# FK506-binding protein 1-like (XP_017266276.1), Kryptolebias marmoratus

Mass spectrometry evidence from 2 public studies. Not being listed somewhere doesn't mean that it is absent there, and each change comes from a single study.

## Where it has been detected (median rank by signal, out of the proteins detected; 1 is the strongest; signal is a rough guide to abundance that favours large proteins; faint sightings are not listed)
- brain: #110 of 810 (1 study)
- forebrain: #140 of 1200 (1 study)
- gonad: #190 of 370 (1 study)
- liver: #320 of 800 (1 study)